Protein composition of total cell extracts from Synechocystis sp. PCC 6803 grown without added NaCl (1 to 249 of 1246)

Synechocystis sp. PCC 6803 is a unicellular, euryhaline model cyanobacterium. Cultures were grown photoautotrophically in NaCl-free BG11 medium under continuous light with CO2-enriched air. Cells were broken with glass beads and the whole extract was analysed without centrifugation, with proteins quantified as absolute amounts against a spiked standard.

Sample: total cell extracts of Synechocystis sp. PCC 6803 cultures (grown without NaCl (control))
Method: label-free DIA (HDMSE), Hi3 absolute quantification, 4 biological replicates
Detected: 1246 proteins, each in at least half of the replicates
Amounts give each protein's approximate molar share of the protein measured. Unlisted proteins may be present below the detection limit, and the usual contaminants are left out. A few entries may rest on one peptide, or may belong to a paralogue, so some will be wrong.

gene,description,amount (%)
cpcA,C-phycocyanin alpha subunit,5.9
cpcB,C-phycocyanin beta subunit,4
apcB,Allophycocyanin beta chain,2.2
cpcC1,"Phycobilisome 32.1 kDa linker polypeptide, phycocyanin-associated, rod 1",2
cbbS,Ribulose bisphosphate carboxylase small subunit,1.5
apcA,Allophycocyanin alpha chain,1.4
apcE,Phycobiliprotein ApcE,1.3
petE,Plastocyanin,1.3
tuf,Elongation factor Tu,0.93
psbU,Photosystem II extrinsic protein U,0.89
psaA,Photosystem I P700 chlorophyll a apoprotein A1,0.83
sll1338,Sll1338 protein,0.8
cpcD,"Phycobilisome 8.9 kDa linker polypeptide, phycocyanin-associated, rod",0.8
psaF,Photosystem I reaction center subunit III,0.79
glnA,Glutamine synthetase,0.79
psbV,Photosystem II extrinsic protein V,0.76
slr1841,Slr1841 protein,0.73
psaE,Photosystem I reaction center subunit IV,0.72
psaL,Photosystem I reaction center subunit XI,0.69
slr0447,Negative aliphatic amidase regulator,0.69
atpD,ATP synthase subunit beta,0.64
psbC,Photosystem II CP43 reaction center protein,0.59
apcD,Allophycocyanin subunit alpha-B,0.59
cbbL,Ribulose bisphosphate carboxylase large chain,0.58
cpcC2,"Phycobilisome 32.1 kDa linker polypeptide, phycocyanin-associated, rod 2",0.57
cpcG,Phycobilisome rod-core linker polypeptide CpcG,0.54
gap2,Glyceraldehyde-3-phosphate dehydrogenase 2,0.51
psbO,Photosystem II extrinsic protein O,0.5
ccmK2,Carboxysome shell protein CcmK2,0.5
rpoC2,DNA-directed RNA polymerase subunit beta',0.49
ccmM,Carboxysome assembly protein CcmM,0.49
psbE,Cytochrome b559 subunit alpha,0.48
sll1130,Sll1130 protein,0.46
trxA,Thioredoxin,0.46
psaB,Photosystem I P700 chlorophyll a apoprotein A2,0.46
psbD,Photosystem II D2 protein,0.44
nrtA,Nitrate/nitrite binding protein NrtA,0.43
slr1963,Orange carotenoid-binding protein,0.43
slr1908,Slr1908 protein,0.43
psbB,Photosystem II CP47 reaction center protein,0.43
psaC,Photosystem I iron-sulfur center,0.43
slr1198,Rehydrin,0.42
sll1070,Transketolase (EC 2.2.1.1),0.41
atpA,ATP synthase subunit alpha,0.41
groES,Co-chaperonin GroES,0.41
psaD,Photosystem I reaction center subunit II,0.4
slr2094,"D-fructose 1,6-bisphosphatase class 2/sedoheptulose 1,7-bisphosphatase",0.39
apcF,Allophycocyanin subunit beta-18,0.39
fbaA,Fructose-bisphosphate aldolase class 2,0.39
psbQ,CyanoQ,0.39
rplA,Large ribosomal subunit protein uL1,0.38
slr0244,Slr0244 protein,0.36
gnd,"6-phosphogluconate dehydrogenase, decarboxylating",0.35
groEL1,Chaperonin GroEL 1,0.32
slr0483,Slr0483 protein,0.31
petA,Cytochrome f,0.31
sll1873,Sll1873 protein,0.3
petH,Ferredoxin--NADP reductase,0.3
dnaK2,Chaperone protein DnaK2,0.3
sll1621,Peroxiredoxin sll1621,0.28
psbA2,Photosystem II protein D1 2,0.28
rplX,Large ribosomal subunit protein uL24,0.28
sll0822,Sll0822 protein,0.28
rplF,Large ribosomal subunit protein uL6,0.27
rplE,Large ribosomal subunit protein uL5,0.26
ilvC,Ketol-acid reductoisomerase (NADP(+)),0.26
rplB,Large ribosomal subunit protein uL2,0.26
bfrA,Bacterial ferritin,0.26
fusA,Elongation factor G 1,0.25
nusB,Transcription antitermination protein NusB,0.25
psb28,Photosystem II reaction center Psb28 protein,0.25
petD,Cytochrome b6-f complex subunit 4,0.25
groEL2,Chaperonin GroEL 2,0.25
sll1762,Sll1762 protein,0.24
sll0359,Sll0359 protein,0.24
rplI,Large ribosomal subunit protein bL9,0.24
sll1106,Sll1106 protein,0.23
ccmK1,Carboxysome shell protein CcmK1,0.23
rpsG,Small ribosomal subunit protein uS7,0.23
psb27,Photosystem II lipoprotein Psb27,0.23
cpcL,Photosystem I-associated linker protein CpcL,0.22
hup,DNA-binding protein HU,0.22
mrgA,Protein MrgA,0.22
hemF,Oxygen-dependent coproporphyrinogen-III oxidase,0.22
tig,Trigger factor,0.22
eno,Enolase,0.21
rplC,Large ribosomal subunit protein uL3,0.21
rpoA,DNA-directed RNA polymerase subunit alpha,0.21
lexA,Transcription regulator LexA,0.2
glnB,Nitrogen regulatory protein P-II,0.2
slr1852,Slr1852 protein,0.2
rplQ,Large ribosomal subunit protein bL17,0.2
pnp,Polyribonucleotide nucleotidyltransferase,0.2
sodB,Superoxide dismutase [Fe],0.2
hpf,Ribosome hibernation promotion factor,0.2
prk,Phosphoribulokinase,0.19
slr0288,Glutamate--ammonia ligase,0.19
sll1188,Sll1188 protein,0.19
rpsE,Small ribosomal subunit protein uS5,0.19
serA,D-3-phosphoglycerate dehydrogenase,0.18
sll1559,Soluble hydrogenase 42 kD subunit,0.18
sll0529,Sll0529 protein,0.18
atpG,ATP synthase gamma chain,0.18
rpsR,Small ribosomal subunit protein bS18,0.18
bfrB,Bacterioferritin BfrB,0.17
rplK,Large ribosomal subunit protein uL11,0.17
rpsJ,Small ribosomal subunit protein uS10,0.17
slr1506,Slr1506 protein,0.17
rplO,Large ribosomal subunit protein uL15,0.17
rpsM,Small ribosomal subunit protein uS13,0.16
sll1841,Dihydrolipoamide acetyltransferase component of pyruvate dehydrogenase complex (EC 2.3.1.-),0.16
tal,Transaldolase,0.16
slr2024,CheY subfamily,0.16
grpE,Protein GrpE,0.16
slr1722,IMP dehydrogenase subunit,0.16
sll1665,Sll1665 protein,0.16
slr0743,Transcription termination/antitermination protein NusA,0.16
por,Light-dependent protochlorophyllide reductase,0.16
clpR,Putative ATP-dependent Clp protease proteolytic subunit-like,0.16
ilvD,Dihydroxy-acid dehydratase,0.16
slr0923,Probable small ribosomal subunit protein cS23,0.15
sll0408,Putative thylakoid lumen peptidyl-prolyl cis-trans isomerase sll0408,0.15
ycf4,Photosystem I assembly protein Ycf4,0.15
thiC,Phosphomethylpyrimidine synthase,0.15
slr0729,Thylakoid-associated protein slr0729,0.15
rplU,Large ribosomal subunit protein bL21,0.15
cynS,Cyanate hydratase,0.15
slr0453,Probable phosphoketolase,0.15
sir,Sulfite reductase [ferredoxin],0.15
argG,Argininosuccinate synthase,0.15
pgk,Phosphoglycerate kinase,0.15
rplM,Large ribosomal subunit protein uL13,0.15
carB,Carbamoyl phosphate synthase large chain,0.15
rpsI,Small ribosomal subunit protein uS9,0.15
rpsB,Small ribosomal subunit protein uS2,0.14
slr1277,General secretion pathway protein D,0.14
slr1847,Nucleoid-associated protein slr1847,0.14
rpoB,DNA-directed RNA polymerase subunit beta,0.14
slr0821,Putative sulfur carrier protein slr0821,0.14
hemE,Uroporphyrinogen decarboxylase,0.14
atpF2,ATP synthase subunit b',0.14
rps1A,Small ribosomal subunit protein bS1A,0.14
rpsD,Small ribosomal subunit protein uS4,0.14
ftsH4,ATP-dependent zinc metalloprotease FtsH 4,0.14
sll0108,Putative ammonium transporter sll0108,0.14
ppa,Inorganic pyrophosphatase,0.13
rpsC,Small ribosomal subunit protein uS3,0.13
slr1160,Slr1160 protein,0.13
slr0731,Slr0731 protein,0.13
sll1654,Universal stress protein Sll1654,0.13
rpsH,Small ribosomal subunit protein uS8,0.13
sll0934,Carboxysome formation protein,0.13
efp,Elongation factor P,0.13
petB,Cytochrome b6,0.13
rplN,Large ribosomal subunit protein uL14,0.13
serS,Serine--tRNA ligase,0.13
slr0151,Slr0151 protein,0.13
atpC,ATP synthase epsilon chain,0.13
hemL,"Glutamate-1-semialdehyde 2,1-aminomutase",0.13
glgB,"1,4-alpha-glucan branching enzyme GlgB",0.13
nrtC,Nitrate import ATP-binding protein NrtC,0.13
rpsK,Small ribosomal subunit protein uS11,0.13
rplW,Large ribosomal subunit protein uL23,0.13
chlP,Geranylgeranyl diphosphate reductase,0.13
slr1128,Uncharacterized protein slr1128,0.13
clpP3,Probable ATP-dependent Clp protease proteolytic subunit 3,0.13
rpsP,Small ribosomal subunit protein bS16,0.12
sll1307,Sll1307 protein,0.12
slr2144,Slr2144 protein,0.12
slr1020,Sulfolipid biosynthesis protein SqdB,0.12
sll1181,HlyD family of secretion proteins,0.12
metK,S-adenosylmethionine synthase,0.12
vipp1,Membrane-associated protein Vipp1,0.12
atpH,ATP synthase subunit delta,0.12
sll1536,Molybdopterin biosynthesis MoeB protein,0.12
slr1751,Carboxyl-terminal protease,0.12
slr0476,Slr0476 protein,0.12
slr1859,Anti-sigma factor antagonist,0.12
sll1694,General secretion pathway protein G,0.12
rplP,Large ribosomal subunit protein uL16,0.12
adk1,Adenylate kinase 1,0.12
sll0180,Sll0180 protein,0.12
pgi,Glucose-6-phosphate isomerase,0.12
glyA,Serine hydroxymethyltransferase,0.11
slr0089,Delta(24)-sterol C-methyltransferase,0.11
rplR,Large ribosomal subunit protein uL18,0.11
ssr2998,Ssr2998 protein,0.11
sll1721,Pyruvate dehydrogenase E1 component subunit beta (EC 1.2.4.1),0.11
ndhH,NAD(P)H-quinone oxidoreductase subunit H,0.11
slr1934,Pyruvate dehydrogenase E1 component subunit alpha (EC 1.2.4.1),0.11
folE,GTP cyclohydrolase 1,0.11
rpmC,Large ribosomal subunit protein uL29,0.11
slr0841,Slr0841 protein,0.11
tsf,Elongation factor Ts,0.11
ilvE,Probable branched-chain-amino-acid aminotransferase,0.11
rpoC1,DNA-directed RNA polymerase subunit gamma,0.11
slr0898,Ferredoxin--nitrite reductase,0.11
sll1663,Sll1663 protein,0.11
sat,Sulfate adenylyltransferase,0.11
sll0020,ATP-dependent Clp protease regulatory subunit,0.11
ribH,"6,7-dimethyl-8-ribityllumazine synthase",0.11
rre1,Response regulator Rre1,0.11
slr0559,Periplasmic binding protein of ABC transporter for natural amino acids,0.11
rpsQ,Small ribosomal subunit protein uS17,0.11
psb34,Photosystem II assembly protein Psb34,0.11
slr0947,OmpR subfamily,0.11
slr1273,Slr1273 protein,0.11
sll1785,Sll1785 protein,0.1
glgC,Glucose-1-phosphate adenylyltransferase,0.1
frr,Ribosome-recycling factor,0.1
ssl0467,Ssl0467 protein,0.1
lpdA,Dihydrolipoyl dehydrogenase,0.1
icd,Isocitrate dehydrogenase [NADP],0.1
atpF,ATP synthase subunit b,0.1
slr0172,IMP dehydrogenase,0.1
sll0470,Sll0470 protein,0.1
rplD,Large ribosomal subunit protein uL4,0.1
sll1583,DNA ligase,0.1
slr0038,Slr0038 protein,0.1
rps1b,Small ribosomal subunit protein bS1B,0.1
rpsF,Small ribosomal subunit protein bS6,0.1
slr1251,Peptidyl-prolyl cis-trans isomerase slr1251,0.1
slr1944,Slr1944 protein,0.099
slr0193,RNA-binding protein,0.099
slr0552,Slr0552 protein,0.099
sll1830,Sll1830 protein,0.098
rplL,Large ribosomal subunit protein bL12,0.098
slr1780,Ycf54-like protein,0.097
rpe,Ribulose-phosphate 3-epimerase,0.097
pepA,Probable cytosol aminopeptidase,0.097
slr0708,Slr0708 protein,0.097
ycf48,Photosystem II assembly lipoprotein Ycf48,0.096
hemB,Delta-aminolevulinic acid dehydratase,0.096
ssl2874,Putative regulatory protein ssl2874,0.096
hemC,Porphobilinogen deaminase,0.095
sll1835,Sll1835 protein,0.095
rpsO,Small ribosomal subunit protein uS15,0.095
slr1854,Slr1854 protein,0.094
sll0041,Putative methyl-accepting chemotaxis protein sll0041,0.093
slr8015,ParA family plasmid partitioning protein,0.093
psaK2,Photosystem I reaction center subunit PsaK 2,0.093
slr1367,"Alpha-1,4 glucan phosphorylase (EC 2.4.1.1)",0.093
flpA,Protein FLAP1 homolog A,0.092
sll0588,Sll0588 protein,0.092
pbsA1,Heme oxygenase 1,0.092
ahcY,Adenosylhomocysteinase,0.092
glbN,Group 1 truncated hemoglobin GlbN,0.092
sll0576,HrEpiB,0.092
sll1390,Sll1390 protein,0.092

The light-harvesting phycobilisome proteins (C-phycocyanin and allophycocyanin subunits and their linkers) and the RuBisCO small subunit are the most abundant, alongside plastocyanin and many photosystem I and II subunits. Carboxysome components CcmK2 and CcmM and the orange carotenoid protein also rank high, as expected for photosynthesising cells.